Bos taurus Dematin (DMTN)

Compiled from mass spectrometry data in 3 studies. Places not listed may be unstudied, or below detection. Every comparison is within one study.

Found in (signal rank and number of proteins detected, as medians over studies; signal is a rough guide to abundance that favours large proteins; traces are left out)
arcuate nucleus: #1100 of 4300 (1 study)
cerebral cortex: #740 of 1200 (1 study)

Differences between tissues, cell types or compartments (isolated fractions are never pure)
soluble fraction of lens cortex fiber cells from bovine lenses | outer cortex region 1 vs outer cortex region 2 | 1.8x lower (n=4)
soluble fraction of lens cortex fiber cells from bovine lenses | outer cortex region 2 vs inner cortex | 2.3x higher (n=4)